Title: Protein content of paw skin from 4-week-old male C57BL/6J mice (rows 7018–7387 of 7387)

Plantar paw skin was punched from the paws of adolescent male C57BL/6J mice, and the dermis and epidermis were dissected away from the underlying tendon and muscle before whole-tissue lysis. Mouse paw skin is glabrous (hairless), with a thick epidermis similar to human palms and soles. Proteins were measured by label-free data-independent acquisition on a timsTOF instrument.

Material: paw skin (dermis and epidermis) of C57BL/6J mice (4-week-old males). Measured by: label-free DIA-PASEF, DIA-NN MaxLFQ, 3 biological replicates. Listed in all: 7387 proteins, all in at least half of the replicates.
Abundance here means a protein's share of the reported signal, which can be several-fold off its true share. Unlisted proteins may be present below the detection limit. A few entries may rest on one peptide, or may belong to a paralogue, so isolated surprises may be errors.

Nfatc4 (Nuclear factor of activated T-cells, cytoplasmic 4): 2.2 ppm; Coq4 (Ubiquinone biosynthesis protein COQ4 homolog, mitochondrial): 2.2 ppm; Epb41l5 (Band 4.1-like protein 5): 2.2 ppm; Obp2a (Odorant-binding protein 2a): 2.2 ppm; Pck1 (Phosphoenolpyruvate carboxykinase, cytosolic [GTP]): 2.2 ppm; Laptm4a (Lysosomal-associated transmembrane protein 4A): 2.2 ppm; Kif15 (Kinesin-like protein KIF15): 2.2 ppm; Nsmaf (Protein FAN): 2.2 ppm; Arl5b (ADP-ribosylation factor-like protein 5B): 2.2 ppm; Gmip (GEM-interacting protein): 2.1 ppm; Abl2 (Tyrosine-protein kinase ABL2): 2.1 ppm; Rab3ip (Rab-3A-interacting protein): 2.1 ppm; Gramd2b (GRAM domain-containing protein 2B): 2.1 ppm; Shcbp1 (SHC SH2 domain-binding protein 1): 2.1 ppm; Vkorc1 (Vitamin K epoxide reductase complex subunit 1): 2.1 ppm; Sox9 (Transcription factor SOX-9): 2.1 ppm; Trdmt1 (tRNA (cytosine(38)-C(5))-methyltransferase): 2.1 ppm; Cox20 (Cytochrome c oxidase assembly protein COX20, mitochondrial): 2.1 ppm.
Bag4 (BAG family molecular chaperone regulator 4): 2.1 ppm; Pnpla1 (Omega-hydroxyceramide transacylase): 2.1 ppm; Slc25a30 (Kidney mitochondrial carrier protein 1): 2.1 ppm; Aph1b (Gamma-secretase subunit APH-1B): 2.1 ppm; Osmr (Oncostatin-M-specific receptor subunit beta): 2.1 ppm; Nrip2 (Nuclear receptor-interacting protein 2): 2.1 ppm; Snx14 (Sorting nexin-14): 2.1 ppm; Ripk2 (Receptor-interacting serine/threonine-protein kinase 2): 2.1 ppm; Traf2 (TNF receptor-associated factor 2): 2.1 ppm; Phldb2 (Pleckstrin homology-like domain family B member 2): 2.1 ppm; Zer1 (Protein zer-1 homolog): 2.1 ppm; Bche (Cholinesterase): 2.1 ppm; Igf2bp3 (Insulin-like growth factor 2 mRNA-binding protein 3): 2.1 ppm; Cnnm4 (Metal transporter CNNM4): 2.1 ppm; Msh3 (DNA mismatch repair protein Msh3): 2.1 ppm; Phf21a (PHD finger protein 21A): 2.1 ppm; Rab28 (Ras-related protein Rab-28): 2.1 ppm; N6amt1: 2.1 ppm.
Fhip1b (FHF complex subunit HOOK-interacting protein 1B): 2.1 ppm; Slc5a9 (Sodium/glucose cotransporter 4): 2.1 ppm; mt-Co3 (Cytochrome c oxidase subunit 3): 2.1 ppm; Syt1 (Synaptotagmin-1): 2.1 ppm; Phka1 (Phosphorylase b kinase regulatory subunit alpha, skeletal muscle isoform): 2.1 ppm; Rreb1 (Ras-responsive element-binding protein 1): 2 ppm; Tacc3 (Transforming acidic coiled-coil-containing protein 3): 2 ppm; Mtmr4 (Phosphatidylinositol-3,5-bisphosphate 3-phosphatase MTMR4): 2 ppm; Thsd7a (Thrombospondin type-1 domain-containing protein 7A): 2 ppm; Snapin (SNARE-associated protein Snapin): 2 ppm; Nusap1 (Nucleolar and spindle-associated protein 1): 2 ppm; Clcn5 (H(+)/Cl(-) exchange transporter 5): 2 ppm; Tagln3 (Transgelin-3): 2 ppm; Prelid3b (PRELI domain containing protein 3B): 2 ppm; Wdr83 (WD repeat domain-containing protein 83): 2 ppm; Tank (TRAF family member-associated NF-kappa-B activator): 2 ppm; Pcsk1n (ProSAAS): 2 ppm; Mmrn1 (Multimerin-1): 2 ppm.
Trnau1ap (tRNA selenocysteine 1-associated protein 1): 2 ppm; Arid5b (AT-rich interactive domain-containing protein 5B): 2 ppm; Mrps18c (Small ribosomal subunit protein bS18m): 2 ppm; Dusp23 (Dual specificity protein phosphatase 23): 2 ppm; Dennd6a (Protein DENND6A): 2 ppm; Dipk1a (Divergent protein kinase domain 1A): 2 ppm; Ncoa1 (Nuclear receptor coactivator 1): 2 ppm; Dhrsx (Polyprenol dehydrogenase): 2 ppm; Tasor (Protein TASOR): 2 ppm; Mtfr1 (Mitochondrial fission regulator 1): 2 ppm; Scnm1 (Sodium channel modifier 1): 2 ppm; Hps5 (BLOC-2 complex member HPS5): 2 ppm; Khdrbs3 (KH domain-containing, RNA-binding, signal transduction-associated protein 3): 2 ppm; Dlx2/Dlx5 (Homeobox protein DLX-2): 2 ppm; Mcrs1 (Microspherule protein 1): 2 ppm; F8a1 (40-kDa huntingtin-associated protein): 1.9 ppm; Trim65 (E3 ubiquitin-protein ligase TRIM65): 1.9 ppm; Slc41a3 (Solute carrier family 41 member 3): 1.9 ppm.
Wdr73 (Integrator complex assembly factor WDR73): 1.9 ppm; Gpr180 (Integral membrane protein GPR180): 1.9 ppm; Fmn1 (Formin-1): 1.9 ppm; Slc43a1 (Large neutral amino acids transporter small subunit 3): 1.9 ppm; Rfx5 (DNA-binding protein Rfx5): 1.9 ppm; Tprn (Taperin): 1.9 ppm; Cracr2b (EF-hand calcium-binding domain-containing protein 4A): 1.9 ppm; Gtf2h3 (General transcription factor IIH subunit 3): 1.9 ppm; Otx1 (Homeobox protein OTX1): 1.9 ppm; Nbea (Neurobeachin): 1.9 ppm; Taf3 (Transcription initiation factor TFIID subunit 3): 1.9 ppm; Cldn7 (Claudin-7): 1.9 ppm; Vsig10 (V-set and immunoglobulin domain-containing protein 10): 1.9 ppm; Lrp5 (Low-density lipoprotein receptor-related protein 5): 1.9 ppm; Ltc4s (Leukotriene C4 synthase): 1.9 ppm; Zmym4 (Zinc finger MYM-type protein 4): 1.9 ppm; Wdr54 (WD repeat-containing protein 54): 1.9 ppm; Pias3 (E3 SUMO-protein ligase PIAS3): 1.9 ppm.
Leg1 (Protein LEG1 homolog): 1.9 ppm; Cks2 (Cyclin-dependent kinases regulatory subunit 2): 1.9 ppm; Znf346 (Zinc finger protein 346): 1.9 ppm; Cdc42se2 (CDC42 small effector protein 2): 1.9 ppm; C1galt1c1 (C1GALT1-specific chaperone 1): 1.9 ppm; Pipox (Peroxisomal sarcosine oxidase): 1.9 ppm; Krtap19-3 (Keratin-associated protein 19-3): 1.8 ppm; Irak1 (Interleukin-1 receptor-associated kinase 1): 1.8 ppm; Racgap1 (Rac GTPase-activating protein 1): 1.8 ppm; Pde4d (3',5'-cyclic-AMP phosphodiesterase 4D): 1.8 ppm; Tti1 (TELO2-interacting protein 1 homolog): 1.8 ppm; Gatb (Glutamyl-tRNA(Gln) amidotransferase subunit B, mitochondrial): 1.8 ppm; Haus4 (HAUS augmin-like complex subunit 4): 1.8 ppm; Dhx40 (Probable ATP-dependent RNA helicase DHX40): 1.8 ppm; Dgkh (Diacylglycerol kinase eta): 1.8 ppm; Gemin6 (Gem-associated protein 6): 1.8 ppm; Cdh2 (Cadherin-2): 1.8 ppm; Foxo1 (Forkhead box protein O1): 1.8 ppm.
Nfrkb (Nuclear factor related to kappa-B-binding protein): 1.8 ppm; Daxx (Death domain-associated protein 6): 1.8 ppm; Tet3 (Methylcytosine dioxygenase TET3): 1.8 ppm; Pfdn6 (Prefoldin subunit 6): 1.8 ppm; Uox (Uricase): 1.8 ppm; Cdk16 (Cyclin-dependent kinase 16): 1.8 ppm; Ttc33 (Tetratricopeptide repeat protein 33): 1.8 ppm; Znf740 (Zinc finger protein 740): 1.8 ppm; Icoslg (ICOS ligand): 1.8 ppm; GaskbB: 1.8 ppm; Pex7 (Peroxisomal targeting signal 2 receptor): 1.8 ppm; Tomm6 (Mitochondrial import receptor subunit TOM6 homolog): 1.8 ppm; Sat2 (Thialysine N-epsilon-acetyltransferase): 1.8 ppm; Brms1l (Breast cancer metastasis-suppressor 1-like protein): 1.8 ppm; Tprkb (EKC/KEOPS complex subunit Tprkb): 1.8 ppm; Mknk1 (MAP kinase-interacting serine/threonine-protein kinase 1): 1.8 ppm; Scyl3 (Protein-associating with the carboxyl-terminal domain of ezrin): 1.8 ppm; Sting1 (Stimulator of interferon genes protein): 1.7 ppm.
Septin3 (Neuronal-specific septin-3): 1.7 ppm; Map3k11 (Mitogen-activated protein kinase kinase kinase 11): 1.7 ppm; Irf9 (Interferon regulatory factor 9): 1.7 ppm; Sin3b (Paired amphipathic helix protein Sin3b): 1.7 ppm; Gpn3 (GPN-loop GTPase 3): 1.7 ppm; Lias (Lipoyl synthase, mitochondrial): 1.7 ppm; Lpcat1 (Lysophosphatidylcholine acyltransferase 1): 1.7 ppm; Sik2 (Serine/threonine-protein kinase SIK2): 1.7 ppm; Ano8 (Anoctamin-8): 1.7 ppm; Sned1 (Sushi, nidogen and EGF-like domain-containing protein 1): 1.7 ppm; Cdr2l (Cerebellar degeneration-related protein 2-like): 1.7 ppm; Ppm1h (Protein phosphatase 1H): 1.7 ppm; Ttc9 (Tetratricopeptide repeat protein 9A): 1.7 ppm; Dnajc30 (DnaJ homolog subfamily C member 30, mitochondrial): 1.7 ppm; Zmat3 (Zinc finger matrin-type protein 3): 1.7 ppm; Grpel2 (GrpE protein homolog 2, mitochondrial): 1.7 ppm; Aar2 (Protein AAR2 homolog): 1.7 ppm; Mmp19 (Matrix metalloproteinase-19): 1.7 ppm.
Sgk3 (Serine/threonine-protein kinase Sgk3): 1.7 ppm; Knop1 (Lysine-rich nucleolar protein 1): 1.7 ppm; Tulp3 (Tubby-related protein 3): 1.7 ppm; Golm1 (Golgi membrane protein 1): 1.7 ppm; Hps3 (BLOC-2 complex member HPS3): 1.7 ppm; Uvssa (UV-stimulated scaffold protein A): 1.7 ppm; Incenp (Inner centromere protein): 1.7 ppm; Carns1 (Carnosine synthase 1): 1.6 ppm; Ddx55 (ATP-dependent RNA helicase DDX55): 1.6 ppm; Krtap14 (Keratin-associated protein 14): 1.6 ppm; Nos3 (Nitric oxide synthase 3): 1.6 ppm; Cryzl2 (Quinone oxidoreductase-like protein 2): 1.6 ppm; Dlg5 (Disks large homolog 5): 1.6 ppm; Pole (DNA polymerase epsilon catalytic subunit A): 1.6 ppm; Lpl (Lipoprotein lipase): 1.6 ppm; Col6a5 (Collagen alpha-5(VI) chain): 1.6 ppm; S1pr2 (Sphingosine 1-phosphate receptor 2): 1.6 ppm; Kat5 (Histone acetyltransferase KAT5): 1.6 ppm.
Lyst (Lysosomal-trafficking regulator): 1.6 ppm; Man2a2 (Alpha-mannosidase 2x): 1.6 ppm; Prr12 (Proline-rich protein 12): 1.6 ppm; Haus1 (HAUS augmin-like complex subunit 1): 1.6 ppm; Acot5 (Acyl-coenzyme A thioesterase 5): 1.6 ppm; Rasa2 (Ras GTPase-activating protein 2): 1.6 ppm; Rai1 (Retinoic acid-induced protein 1): 1.6 ppm; Prxl2c (Peroxiredoxin-like 2C): 1.6 ppm; Smad3 (Mothers against decapentaplegic homolog 3): 1.6 ppm; Mphosph8 (M-phase phosphoprotein 8): 1.6 ppm; Ncoa6 (Nuclear receptor coactivator 6): 1.6 ppm; Tab3 (TGF-beta-activated kinase 1 and MAP3K7-binding protein 3): 1.6 ppm; Atxn1 (Ataxin-1): 1.6 ppm; Rbl1 (Retinoblastoma-like protein 1): 1.5 ppm; Dck (Deoxycytidine kinase): 1.5 ppm; Stx2 (Syntaxin-2): 1.5 ppm; Cry1/Cry2 (Cryptochrome-1): 1.5 ppm; Abi3 (ABI gene family member 3): 1.5 ppm.
Krtap21-1 (Keratin-associated protein 21-1): 1.5 ppm; Zhx1 (Zinc fingers and homeoboxes protein 1): 1.5 ppm; Rere (Arginine-glutamic acid dipeptide repeats protein): 1.5 ppm; Gins2 (DNA replication complex GINS protein PSF2): 1.5 ppm; Nr2c1 (Nuclear receptor subfamily 2 group C member 1): 1.5 ppm; Gins3 (DNA replication complex GINS protein PSF3): 1.5 ppm; Zfyve26 (Zinc finger FYVE domain-containing protein 26): 1.5 ppm; Kank4 (KN motif and ankyrin repeat domain-containing protein 4): 1.5 ppm; Naa40 (N-alpha-acetyltransferase 40): 1.5 ppm; Eapp (E2F-associated phosphoprotein): 1.5 ppm; Kirrel1 (Kin of IRRE-like protein 1): 1.5 ppm; Arhgap21 (Rho GTPase-activating protein 21): 1.5 ppm; Gon7 (EKC/KEOPS complex subunit GON7): 1.5 ppm; Lipt1 (Lipoyl amidotransferase LIPT1, mitochondrial): 1.5 ppm; Clasrp (CLK4-associating serine/arginine rich protein): 1.5 ppm; Cgas (Cyclic GMP-AMP synthase): 1.5 ppm; Taf11 (Transcription initiation factor TFIID subunit 11): 1.5 ppm; Glrx2 (Glutaredoxin-2, mitochondrial): 1.5 ppm.
Mrpl35 (Large ribosomal subunit protein bL35m): 1.5 ppm; Mrps18a (Large ribosomal subunit protein mL66): 1.5 ppm; Nadsyn1 (Glutamine-dependent NAD(+) synthetase): 1.5 ppm; B4galt5 (Beta-1,4-galactosyltransferase 5): 1.5 ppm; Slc35a1 (CMP-sialic acid transporter): 1.5 ppm; Rilpl1 (RILP-like protein 1): 1.5 ppm; Dpep2 (Dipeptidase 2): 1.5 ppm; Mcts2 (Malignant T-cell-amplified sequence 2): 1.4 ppm; Ift122 (Intraflagellar transport protein 122 homolog): 1.4 ppm; Mid1 (E3 ubiquitin-protein ligase Midline-1): 1.4 ppm; Znf668 (Zinc finger protein 668): 1.4 ppm; Clk2 (Dual specificity protein kinase CLK2): 1.4 ppm; Ppp2cb (Serine/threonine-protein phosphatase 2A catalytic subunit beta isoform): 1.4 ppm; Mrpl55 (Large ribosomal subunit protein mL55): 1.4 ppm; Slc1a3 (Excitatory amino acid transporter 1): 1.4 ppm; Smim4: 1.4 ppm; Wwc2 (Protein WWC2): 1.4 ppm; Sult4a1 (Sulfotransferase 4A1): 1.4 ppm.
Adhfe1 (Hydroxyacid-oxoacid transhydrogenase, mitochondrial): 1.4 ppm; Sik1 (Serine/threonine-protein kinase SIK1): 1.4 ppm; Cenpi (Centromere protein I): 1.4 ppm; Hdac5 (Histone deacetylase 5): 1.4 ppm; Tysnd1 (Peroxisomal leader peptide-processing protease): 1.4 ppm; Krtap19-4 (Keratin-associated protein 19-4): 1.4 ppm; Spata2 (Spermatogenesis-associated protein 2): 1.4 ppm; Mttp (Microsomal triglyceride transfer protein large subunit): 1.4 ppm; Wdr35 (WD repeat-containing protein 35): 1.4 ppm; Ccnt2 (Cyclin-T2): 1.4 ppm; Nmnat1 (Nicotinamide/nicotinic acid mononucleotide adenylyltransferase 1): 1.4 ppm; Ptpro (Receptor-type tyrosine-protein phosphatase O): 1.4 ppm; Dvl2/Dvl3 (Segment polarity protein dishevelled homolog DVL-2): 1.4 ppm; Boc (Brother of CDO): 1.4 ppm; Mfsd1 (Lysosomal dipeptide transporter MFSD1): 1.4 ppm; Cyhr1: 1.4 ppm; Gmcl1 (Germ cell-less protein-like 1): 1.3 ppm; Fpgt (Fucose-1-phosphate guanylyltransferase): 1.3 ppm.
Retsat (All-trans-retinol 13,14-reductase): 1.3 ppm; Pitpnm1 (Membrane-associated phosphatidylinositol transfer protein 1): 1.3 ppm; Nav3 (Neuron navigator 3): 1.3 ppm; Limd2 (LIM domain-containing protein 2): 1.3 ppm; Gpatch4 (G patch domain-containing protein 4): 1.3 ppm; Ccnd1 (G1/S-specific cyclin-D1): 1.3 ppm; Tlr7 (Toll-like receptor 7): 1.3 ppm; Orc1 (Origin recognition complex subunit 1): 1.3 ppm; Robo1 (Roundabout homolog 1): 1.3 ppm; Kalrn (Kalirin): 1.3 ppm; Nav1 (Neuron navigator 1): 1.3 ppm; Atg4a (Cysteine protease ATG4A): 1.3 ppm; Ccdc51 (Mitochondrial potassium channel): 1.3 ppm; Adgra2 (Adhesion G protein-coupled receptor A2): 1.3 ppm; Negr1 (Neuronal growth regulator 1): 1.3 ppm; Zbed6 (Zinc finger BED domain-containing protein 6): 1.3 ppm; Tsc1 (Hamartin): 1.3 ppm; Mfsd2a (Sodium-dependent lysophosphatidylcholine symporter 1): 1.3 ppm.
Tuba3a (Tubulin alpha-3 chain): 1.3 ppm; Lsm1 (U6 snRNA-associated Sm-like protein LSm1): 1.3 ppm; Cib1 (Calcium and integrin-binding protein 1): 1.3 ppm; Rnf225 (RING finger protein 225): 1.3 ppm; C1ra/C1rb (Complement C1r-A subcomponent): 1.3 ppm; Lacc1 (Purine nucleoside phosphorylase LACC1): 1.3 ppm; Ifit3 (Interferon-induced protein with tetratricopeptide repeats 3): 1.3 ppm; Lrrk1 (Leucine-rich repeat serine/threonine-protein kinase 1): 1.3 ppm; Alpl (Alkaline phosphatase, tissue-nonspecific isozyme): 1.3 ppm; Ap5m1 (AP-5 complex subunit mu-1): 1.3 ppm; Tgfb2 (Transforming growth factor beta-2 proprotein): 1.3 ppm; Bcl2 (Apoptosis regulator Bcl-2): 1.3 ppm; Rsbn1 (Lysine-specific demethylase 9): 1.3 ppm; Cd84 (SLAM family member 5): 1.2 ppm; Rgs19 (Regulator of G-protein signaling 19): 1.2 ppm; Frem1 (FRAS1-related extracellular matrix protein 1): 1.2 ppm; Arhgap42 (Rho GTPase-activating protein 42): 1.2 ppm; Itm2c (Integral membrane protein 2C): 1.2 ppm.
Rab11fip2 (Rab11 family-interacting protein 2): 1.2 ppm; Vcpkmt (Protein N-lysine methyltransferase METTL21D): 1.2 ppm; Nrp2 (Neuropilin-2): 1.2 ppm; Tmem260 (Protein O-mannosyl-transferase TMEM260): 1.2 ppm; Kif20a (Kinesin-like protein KIF20A): 1.2 ppm; Robo2 (Roundabout homolog 2): 1.2 ppm; Plekhm1 (Pleckstrin homology domain-containing family M member 1): 1.2 ppm; Dlgap5 (Disks large-associated protein 5): 1.2 ppm; N4bp2l2 (NEDD4-binding protein 2-like 2): 1.2 ppm; R3hdm2 (R3H domain-containing protein 2): 1.2 ppm; Tlcd4 (TLC domain-containing protein 4): 1.2 ppm; Fgr (Tyrosine-protein kinase Fgr): 1.2 ppm; Kmt5c (Histone-lysine N-methyltransferase KMT5C): 1.2 ppm; Pinx1 (PIN2/TERF1-interacting telomerase inhibitor 1): 1.2 ppm; Narf (Nuclear prelamin A recognition factor): 1.2 ppm; Samd4a (Protein Smaug homolog 1): 1.2 ppm; Nxt2 (NTF2-related export protein 2): 1.2 ppm; Mst1 (Hepatocyte growth factor-like protein): 1.1 ppm.
Cfap410 (Cilia- and flagella-associated protein 410): 1.1 ppm; Ptcd1 (Pentatricopeptide repeat-containing protein 1, mitochondrial): 1.1 ppm; Tnfaip8l3 (Tumor necrosis factor alpha-induced protein 8-like protein 3): 1.1 ppm; Masp2 (Mannan-binding lectin serine protease 2): 1.1 ppm; Vhl (von Hippel-Lindau disease tumor suppressor): 1.1 ppm; Radil (Ras-associating and dilute domain-containing protein): 1.1 ppm; Synj2 (Synaptojanin-2): 1.1 ppm; Ccdc9b (Coiled-coil domain-containing protein 9B): 1.1 ppm; Eepd1 (Endonuclease/exonuclease/phosphatase family domain-containing protein 1): 1.1 ppm; Accs (1-aminocyclopropane-1-carboxylate synthase-like protein 1): 1.1 ppm; Dennd11 (DENN domain-containing protein 11): 1.1 ppm; Mto1 (5-taurinomethyluridine-[tRNA] synthase subunit MTO1, mitochondrial): 1.1 ppm; Znf609 (Zinc finger protein 609): 1.1 ppm; Nudt8 (Mitochondrial coenzyme A diphosphatase NUDT8): 1.1 ppm; Ttc30b: 1.1 ppm; Aagab (Alpha- and gamma-adaptin-binding protein p34): 1.1 ppm; Rcsd1 (CapZ-interacting protein): 1.1 ppm; Srr (Serine racemase): 1.1 ppm.
Dennd5a (DENN domain-containing protein 5A): 1 ppm; Bmpr1a (Bone morphogenetic protein receptor type-1A): 1 ppm; H3-3a/H3-5 (Histone H3.3): 1 ppm; Pop5 (Ribonuclease P/MRP protein subunit POP5): 1 ppm; Fbrs (Probable fibrosin-1): 1 ppm; Sbno2 (Protein strawberry notch homolog 2): 1 ppm; Card9 (Caspase recruitment domain-containing protein 9): 1 ppm; Slc2a3 (Solute carrier family 2, facilitated glucose transporter member 3): 1 ppm; Znf280c (Zinc finger protein 280C): 1 ppm; Polr2j (DNA-directed RNA polymerase II subunit RPB11): 1 ppm; Slc4a7 (Sodium bicarbonate cotransporter 3): 0.99 ppm; Rfesd (Rieske domain-containing protein): 0.98 ppm; Dnase1 (Deoxyribonuclease-1): 0.97 ppm; Ttyh3 (Protein tweety homolog 3): 0.97 ppm; Hmces (Abasic site processing protein HMCES): 0.96 ppm; Fzr1 (Fizzy-related protein homolog): 0.95 ppm; Vamp5 (Vesicle-associated membrane protein 5): 0.92 ppm; Tepsin (AP-4 complex accessory subunit Tepsin): 0.92 ppm.
Trmt10a (tRNA methyltransferase 10 homolog A): 0.92 ppm; Med30 (Mediator of RNA polymerase II transcription subunit 30): 0.9 ppm; Marchf7 (E3 ubiquitin-protein ligase MARCHF7): 0.9 ppm; Ercc6 (DNA excision repair protein ERCC-6): 0.89 ppm; Slc31a2 (Protein SLC31A2): 0.87 ppm; Wdr19 (WD repeat-containing protein 19): 0.86 ppm; Zfp36l2 (mRNA decay activator protein ZFP36L2): 0.86 ppm; Edrf1 (Erythroid differentiation-related factor 1): 0.86 ppm; Tbx15 (T-box transcription factor TBX15): 0.85 ppm; Gpx2 (Glutathione peroxidase 2): 0.84 ppm; Calhm5 (Calcium homeostasis modulator protein 5): 0.83 ppm; Sirt7 (NAD-dependent protein deacetylase sirtuin-7): 0.82 ppm; Usp2 (Ubiquitin carboxyl-terminal hydrolase 2): 0.82 ppm; Haus3 (HAUS augmin-like complex subunit 3): 0.78 ppm; St3gal6 (Type 2 lactosamine alpha-2,3-sialyltransferase): 0.78 ppm; Tmem186 (Transmembrane protein 186): 0.77 ppm; Katnbl1 (KATNB1-like protein 1): 0.77 ppm; Slc36a4 (Neutral amino acid uniporter 4): 0.75 ppm.
Lilrb3: 0.74 ppm; Kif4 (Chromosome-associated kinesin KIF4): 0.73 ppm; Gtpbp3 (5-taurinomethyluridine-[tRNA] synthase subunit GTPB3, mitochondrial): 0.73 ppm; Kptn (KICSTOR complex protein kaptin): 0.73 ppm; Hkdc1 (Hexokinase HKDC1): 0.72 ppm; Efcab14 (EF-hand calcium-binding domain-containing protein 14): 0.7 ppm; Nfya (Nuclear transcription factor Y subunit alpha): 0.69 ppm; Styx (Serine/threonine/tyrosine-interacting protein): 0.69 ppm; Fpgs (Folylpolyglutamate synthase, mitochondrial): 0.68 ppm; Ccnl1 (Cyclin-L1): 0.65 ppm; Rrad (GTP-binding protein RAD): 0.64 ppm; Cilp (Cartilage intermediate layer protein 1): 0.62 ppm; Adap2 (Arf-GAP with dual PH domain-containing protein 2): 0.6 ppm; Scai (Protein SCAI): 0.59 ppm; Urgcp (Up-regulator of cell proliferation): 0.58 ppm; Vdr (Vitamin D3 receptor): 0.58 ppm; Thrsp (Thyroid hormone-inducible hepatic protein): 0.55 ppm; Mettl23 (Histone-arginine methyltransferase METTL23): 0.55 ppm.
Ppp3cc (Serine/threonine-protein phosphatase 2B catalytic subunit gamma isoform): 0.54 ppm; Rnf227 (RING finger protein 227): 0.54 ppm; Get1 (Guided entry of tail-anchored proteins factor 1): 0.53 ppm; Ltbp1 (Latent-transforming growth factor beta-binding protein 1): 0.45 ppm; Stard3 (StAR-related lipid transfer protein 3): 0.44 ppm; Eva1b (Protein eva-1 homolog B): 0.42 ppm; Emilin3 (EMILIN-3): 0.39 ppm; Msl3 (MSL complex subunit 3): 0.35 ppm; Fuom (Fucose mutarotase): 0.28 ppm; Znf330 (Zinc finger protein 330): 0.073 ppm.